## Atp1a1 (Sodium/potassium-transporting ATPase subunit alpha-1) in Mus musculus [Q8VDN2] (entries 1 to 219 of 659)

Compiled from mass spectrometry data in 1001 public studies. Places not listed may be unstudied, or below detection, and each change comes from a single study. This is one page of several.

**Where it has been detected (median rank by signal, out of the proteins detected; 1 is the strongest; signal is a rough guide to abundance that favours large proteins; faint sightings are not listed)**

submandibular gland — rank 4 of 3900 (1 study)
kidney — rank 8 of 4600 (29 studies, middle half 6 to 17)
intestinal epithelial cells — rank 15 of 7300 (1 study)
colon epithelial cells — rank 13 of 4700 (5 studies, 5 to 300)
distal colon — rank 17 of 6000 (1 study)
small intestine epithelium — rank 14 of 4200 (2 studies, 14 to 15)
kidney tubules — rank 19 of 6100 (2 studies, 11 to 27)
colon epithelium (Mus musculus with Citrobacter rodentium) — rank 21 of 6300 (1 study)
proximal colon — rank 21 of 5900 (1 study)
glomerulus — rank 20 of 4200 (5 studies, 1 to 200)
medial prefrontal cortex — rank 18 of 2400 (1 study)
glomeruli — rank 44 of 9700 (1 study)
mesangial cells — rank 27 of 3500 (1 study)
kidney (Mus musculus with Mouse kidney parvovirus) — rank 21 of 2100 (1 study)
intestinal villus — rank 15 of 1000 (1 study)
kidney cortex — rank 21 of 1800 (1 study)
small intestine — rank 36 of 5200 (3 studies, 12 to 67)
corpus callosum — rank 39 of 5100 (2 studies, 10 to 68)
large intestine — rank 48 of 7300 (1 study)
glomerular endothelial cells — rank 37 of 4000 (1 study)
alveolar type 2 cells — rank 36 of 3700 (1 study)
prefrontal cortex — rank 47 of 5600 (4 studies, 38 to 74)
dorsal root ganglion — rank 52 of 6600 (2 studies, 33 to 72)
activated CD4+ T cells — rank 44 of 4600 (2 studies, 42 to 47)
intestinal organoids — rank 45 of 4600 (3 studies, 29 to 220)
cerebellum — rank 42 of 3500 (12 studies, middle half 28 to 64)
colon crypt stem cells — rank 29 of 1600 (1 study)
KP-1 cells — rank 44 of 3600 (1 study)
cortex — rank 37 of 2500 (5 studies, 12 to 82)
colon absorptive progenitor cells — rank 30 of 1600 (1 study)
jejunum — rank 51 of 4500 (4 studies, 10 to 160)
sublingual gland — rank 48 of 3900 (1 study)
cerebral cortex — rank 52 of 4400 (16 studies, middle half 28 to 74)
liver sinusoidal endothelial cells — rank 63 of 6500 (1 study)
lung tumor — rank 59 of 5500 (1 study)
intestinal crypts — rank 49 of 3800 (2 studies, 11 to 87)
colon enterocytes — rank 31 of 1500 (1 study)
kidney glomerulus — rank 76 of 8800 (1 study)
cecum — rank 54 of 4200 (1 study)
B16-F10 cells — rank 73 of 7400 (1 study)
hepatoma cells — rank 82 of 8600 (1 study)
left atrium — rank 64 of 5300 (2 studies, 52 to 77)
colon — rank 53 of 3400 (11 studies, middle half 47 to 64)
MIN6 cells — rank 68 of 5600 (2 studies, 41 to 96)
liver endothelial cells — rank 60 of 4100 (1 study)
right atrium — rank 70 of 5500 (2 studies, 62 to 79)
colon secretory progenitor cells — rank 32 of 1100 (1 study)
brain — rank 64 of 4400 (48 studies, middle half 43 to 140)
colon (Mus musculus with Citrobacter rodentium) — rank 67 of 4700 (1 study)
pulmonary artery smooth muscle cells — rank 46 of 2200 (1 study)
striatum — rank 67 of 4700 (11 studies, middle half 58 to 110)
motor cortex — rank 45 of 2100 (1 study)
sciatic nerve — rank 68 of 4500 (5 studies, 48 to 610)
intestine — rank 82 of 6000 (4 studies, 6 to 170)
frontal cortex — rank 69 of 4200 (3 studies, 54 to 71)
B16 cells — rank 80 of 5600 (1 study)
colonic mucus — rank 42 of 1500 (1 study)
dentate gyrus — rank 67 of 3800 (2 studies, 36 to 98)
olfactory bulb — rank 67 of 3600 (3 studies, 12 to 67)
Y1 cells — rank 69 of 3400 (1 study)
ear dermis — rank 56 of 2000 (1 study)
lung fibroblasts — rank 110 of 7100 (1 study)
KPK cells — rank 78 of 3700 (1 study)
back skin dermis — rank 56 of 1900 (1 study)
Purkinje cells — rank 67 of 2600 (1 study)
cortical astrocytes — rank 82 of 3900 (2 studies, 57 to 110)
podocytes — rank 97 of 5500 (2 studies, 46 to 150)
colon tuft cells — rank 39 of 830 (1 study)
ileum — rank 54 of 1600 (3 studies, 16 to 58)
cecal submucosal edema — rank 63 of 2100 (1 study)
thalamus — rank 100 of 5200 (2 studies, 53 to 150)
nucleus accumbens — rank 58 of 1700 (4 studies, 35 to 170)
gastric epithelial cells — rank 94 of 4400 (1 study)
hippocampus — rank 92 of 4100 (48 studies, middle half 62 to 120)
dorsal root ganglion macrophages — rank 63 of 1900 (1 study)
forebrain — rank 100 of 4700 (2 studies, 63 to 140)
ventral tegmental area — rank 88 of 3200 (1 study)
neural retina — rank 120 of 6200 (2 studies, 99 to 150)
ML-1 cells — rank 130 of 7000 (1 study)
right ventricle — rank 110 of 4800 (4 studies, 77 to 210)
stomach — rank 140 of 7700 (3 studies, 120 to 160)
cardiac outflow tract — rank 130 of 6200 (1 study)
GT1-7 cells — rank 100 of 3700 (1 study)
cortico-hippocampal neurons — rank 110 of 3800 (1 study)
left ventricle — rank 120 of 4700 (6 studies, 71 to 220)
heart infarct border zone — rank 93 of 2900 (1 study)
lymph node T cells — rank 150 of 7000 (1 study)
bone marrow-derived dendritic cells (Mus musculus with Murine coronavirus) — rank 89 of 2600 (1 study)
paw skin — rank 150 of 6900 (2 studies, 140 to 160)
brain endothelial cells — rank 100 of 3100 (7 studies, 12 to 130)
IMG microglial cells — rank 170 of 7700 (2 studies, 140 to 190)
retina — rank 100 of 3000 (16 studies, middle half 83 to 150)
liver-recruited macrophages — rank 130 of 4600 (1 study)
spinal cord — rank 110 of 3300 (6 studies, 61 to 370)
cardiac endothelial cells — rank 91 of 2100 (1 study)
mixed forebrain culture — rank 110 of 3300 (1 study)
ileum (Mus musculus with Schistosoma mansoni) — rank 65 of 1100 (1 study)
trachea — rank 71 of 1300 (1 study)
hippocampal neurons — rank 170 of 7300 (2 studies, 50 to 290)
heart left ventricle — rank 100 of 2500 (8 studies, middle half 80 to 120)
abscess interface (Mus musculus with Staphylococcus aureus) — rank 95 of 2200 (1 study)
skin fibroblasts — rank 150 of 5400 (1 study)
spinal cord neural stem cells — rank 150 of 5400 (1 study)
intestinal crypt (Paneth cell-enriched) — rank 65 of 1000 (1 study)
heart — rank 120 of 3300 (39 studies, middle half 92 to 180)
kidney abscess (Mus musculus with Staphylococcus aureus) — rank 99 of 2100 (1 study)
naive CD8+ T cells — rank 150 of 4700 (2 studies, 130 to 170)
naive CD4+ T cells — rank 130 of 3500 (4 studies, 91 to 320)
hypothalamus — rank 140 of 3900 (9 studies, middle half 140 to 200)
cerebral microvessels — rank 110 of 2300 (1 study)
osteoclasts — rank 130 of 3400 (1 study)
E0771 cells — rank 180 of 6000 (1 study)
LLC cells — rank 170 of 5500 (1 study)
lens fiber cells — rank 110 of 2300 (1 study)
circle of Willis — rank 150 of 4000 (1 study)
brainstem — rank 170 of 5000 (2 studies, 130 to 210)
cultured hippocampal neurons — rank 160 of 4400 (1 study)
T-cell blasts — rank 160 of 4100 (1 study)
fibroblasts — rank 200 of 6400 (2 studies, 120 to 280)
muscle satellite cells — rank 130 of 2700 (1 study)
MutuDC cells — rank 200 of 6400 (1 study)
iKras PDAC cells — rank 180 of 5100 (1 study)
pancreatic cancer cells — rank 220 of 7100 (1 study)
RAW264.7 cells — rank 190 of 4900 (5 studies, 99 to 540)
mIMCD-3 cells — rank 200 of 5100 (2 studies, 170 to 220)
NCU10K cells — rank 160 of 3600 (1 study)
cardiomyocytes — rank 110 of 1600 (4 studies, 81 to 140)
pancreatic islets — rank 210 of 5500 (7 studies, 69 to 370)
microglia — rank 210 of 5600 (10 studies, middle half 150 to 740)
LM3 cells — rank 210 of 5800 (1 study)
peritoneal mast cells — rank 190 of 4700 (1 study)
caudate putamen — rank 110 of 1500 (1 study)
hippocampal slice culture — rank 120 of 1800 (1 study)
induced regulatory T cells — rank 180 of 3800 (1 study)
preosteoclasts — rank 220 of 5600 (1 study)
feces (microbial community with Mus musculus) — rank 64 of 500 (4 studies, 51 to 110)
lung — rank 210 of 5400 (20 studies, middle half 140 to 310)
ovary — rank 240 of 6900 (2 studies, 170 to 320)
lung tumor-derived cells — rank 120 of 1800 (1 study)
Paneth cells — rank 200 of 4600 (1 study)
lymph node fibroblastic reticular cells — rank 160 of 2800 (1 study)
bone marrow-derived macrophages — rank 180 of 3600 (13 studies, middle half 140 to 300)
kidney medullary cells — rank 200 of 4200 (1 study)
pancreatic cancer organoids — rank 220 of 5100 (1 study)
astrocytes — rank 260 of 6800 (2 studies, 98 to 420)
Th2 cells — rank 270 of 7200 (2 studies, 190 to 350)
cortical thymic epithelial cells — rank 170 of 2900 (1 study)
TtT/GF cells — rank 140 of 2000 (1 study)
tenocytes — rank 250 of 6200 (1 study)
posterior presomitic mesoderm — rank 280 of 7400 (1 study)
intestinal smooth muscle — rank 100 of 960 (1 study)
embryonic heart ventricle — rank 74 of 500 (1 study)
alveolar macrophages — rank 210 of 4000 (1 study)
CGR8 cells — rank 260 of 6000 (1 study)
Paneth cells (Mus musculus with Salmonella enterica) — rank 230 of 4600 (1 study)
suprachiasmatic nucleus — rank 130 of 1500 (1 study)
nucleus pulposus — rank 220 of 4300 (1 study)
primary neurons — rank 250 of 5000 (2 studies, 120 to 380)
diaphragm — rank 280 of 6100 (1 study)
anterior presomitic mesoderm — rank 320 of 7500 (1 study)
MEF cells — rank 260 of 5100 (1 study)
cytotoxic T cells — rank 300 of 6600 (5 studies, 240 to 320)
J774A.1 cells — rank 210 of 3200 (2 studies, 140 to 290)
MH22a cells — rank 300 of 6300 (1 study)
T cells — rank 270 of 5100 (4 studies, 83 to 760)
ventral mesencephalon — rank 140 of 1500 (1 study)
mini-oocytes — rank 300 of 6000 (1 study)
cancer-associated fibroblasts — rank 290 of 5500 (1 study)
natural killer cells — rank 260 of 4600 (2 studies, 190 to 340)
embryo — rank 290 of 5400 (2 studies, 240 to 330)
superior mesenteric artery — rank 190 of 2400 (1 study)
Ba/F3 cells — rank 280 of 4900 (3 studies, 200 to 290)
immortalized macrophages — rank 230 of 3400 (2 studies, 190 to 270)
somites — rank 340 of 7500 (1 study)
bone marrow inflammatory monocytes — rank 320 of 6700 (1 study)
RAW264.7 cells (Mus musculus with Streptococcus suis) — rank 210 of 2800 (1 study)
bone marrow monocytes — rank 260 of 4100 (1 study)
thymus — rank 360 of 7800 (3 studies, 130 to 490)
spinal cord macrophages — rank 380 of 8400 (1 study)
lung endothelial cells — rank 120 of 900 (1 study)
blood progenitor cells — rank 390 of 8300 (1 study)
BV-2 cells — rank 330 of 6000 (5 studies, 230 to 1100)
EpH4 cells — rank 180 of 1800 (1 study)
embryonic fibroblasts — rank 300 of 4800 (26 studies, middle half 190 to 410)
cochlea — rank 160 of 1300 (1 study)
Th17 cells — rank 290 of 4600 (2 studies, 200 to 390)
prostate — rank 240 of 3100 (2 studies, 240 to 250)
CLU177 cells — rank 280 of 4100 (1 study)
cortical neurons — rank 310 of 4900 (9 studies, middle half 230 to 530)
medial forebrain bundle — rank 170 of 1500 (1 study)
Neuro-2a cells — rank 320 of 5200 (4 studies, 270 to 460)
gastruloids — rank 320 of 5000 (1 study)
peritoneal exudate cells — rank 310 of 4700 (1 study)
C2C12 cells — rank 360 of 6100 (2 studies, 350 to 360)
bEnd.3 cells — rank 340 of 5300 (2 studies, 260 to 420)
preMegE bone marrow progenitors — rank 300 of 4200 (1 study)
dentate gyrus granule cell layer — rank 280 of 3700 (1 study)
activated splenocytes — rank 330 of 5000 (1 study)
3T3-L1 adipocytes — rank 260 of 3000 (1 study)
forebrain excitatory neurons — rank 320 of 4700 (1 study)
fetal liver HSPCs — rank 290 of 3800 (1 study)
hepatocytes — rank 280 of 3600 (6 studies, 64 to 580)
reprogrammed hepatocytes — rank 290 of 3800 (1 study)
embryonic stem cells — rank 330 of 4900 (26 studies, middle half 290 to 390)
head — rank 360 of 5800 (1 study)
thoracic aorta — rank 320 of 4400 (2 studies, 260 to 380)
liver — rank 320 of 4500 (93 studies, middle half 210 to 440)
skin — rank 250 of 2600 (4 studies, 230 to 370)
blastocyst — rank 320 of 4200 (5 studies, 140 to 360)
gonadal white adipocytes — rank 430 of 7600 (1 study)
cornea (Mus musculus with Homo sapiens) — rank 140 of 830 (1 study)
N9 microglia — rank 400 of 6300 (1 study)
muscle stem cells — rank 380 of 5900 (2 studies)
macrophages — rank 380 of 5500 (2 studies, 360 to 400)
bone marrow-derived dendritic cells — rank 270 of 2900 (2 studies, 91 to 460)
AML cells — rank 380 of 5600 (1 study)
activated B cells — rank 450 of 7800 (2 studies, 400 to 500)
spleen — rank 410 of 6300 (12 studies, middle half 310 to 560)
cornea — rank 160 of 1000 (2 studies, 150 to 170)